== Arabidopsis thaliana At1g11905 – Endoplasmic reticulum transmembrane protein ==

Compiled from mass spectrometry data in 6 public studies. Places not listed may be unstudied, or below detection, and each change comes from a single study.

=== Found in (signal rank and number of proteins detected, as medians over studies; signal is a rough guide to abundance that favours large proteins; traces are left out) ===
* root	#1900 of 7100 (2 studies, 1600 to 2200)
* seed	#4800 of 7800 (1 study)
* whole plant	#5600 of 10000 (1 study)

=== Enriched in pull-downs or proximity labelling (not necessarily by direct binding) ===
* CASP1-TurboID vs plasma membrane TurboID (SYP122), in streptavidin pull-downs from roots of Arabidopsis thaliana seedlings fed biotin: quantified only in CASP1-TurboID (n=3)
* TurboID-ROP6 pull-down vs TurboID-YFP alone, both IAA-treated, in streptavidin pull-downs from 7-day-old Arabidopsis thaliana seedlings expressing TurboID-Venus-ROP6 vs streptavidin pull-downs from 7-day-old Arabidopsis thaliana seedlings expressing TurboID-YFP: 3.1-fold (n=3)